**V5GM35 – Calsequestrin in Ixodes ricinus**

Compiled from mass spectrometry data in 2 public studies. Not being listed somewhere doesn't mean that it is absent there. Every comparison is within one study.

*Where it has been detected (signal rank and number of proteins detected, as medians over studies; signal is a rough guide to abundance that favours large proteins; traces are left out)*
midgut; rank 220 of 740 (2 studies, 160 to 290)

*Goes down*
midgut of adult female Ixodes ricinus ticks; 4 days after detachment vs unfed: 2-fold (n=3)
midgut of adult female Ixodes ricinus ticks; 6 days after detachment vs unfed: 2.4-fold (n=3)